## Xenopus laevis Small ribosomal subunit protein eS1A (rps3a-a) [Q801S3]

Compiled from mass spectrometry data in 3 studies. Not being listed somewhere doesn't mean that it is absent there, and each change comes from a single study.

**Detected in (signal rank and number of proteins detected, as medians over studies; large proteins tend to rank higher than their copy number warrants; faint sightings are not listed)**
oocytes	rank 390 of 5100 (1 study)
animal cap blastomeres	rank 400 of 740 (1 study)

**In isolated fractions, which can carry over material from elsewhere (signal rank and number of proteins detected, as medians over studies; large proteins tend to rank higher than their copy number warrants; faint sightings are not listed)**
egg extract, sucrose gradient fraction	rank 190 of 2000 (1 study)